== Note:Similar to X325 Lytic polysaccharide monooxygenase-like protein X325 (Yarrowia lipolytica (strain CLIB 122 / E 150)) (X325) in Yarrowia lipolytica [YALI_ATCC20460_F010190.1] ==

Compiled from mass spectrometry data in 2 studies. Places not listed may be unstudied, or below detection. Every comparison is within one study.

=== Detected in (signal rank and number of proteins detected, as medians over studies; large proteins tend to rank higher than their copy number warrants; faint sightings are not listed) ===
cultured cells  rank 640 of 4300 (2 studies, 450 to 830)

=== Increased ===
Yarrowia lipolytica W29 cells in a time-course culture; 29 h vs 8 h: 1.7× (n=2)
Yarrowia lipolytica W29 cells in a time-course culture; 50 h vs 8 h: 1.7× (n=3)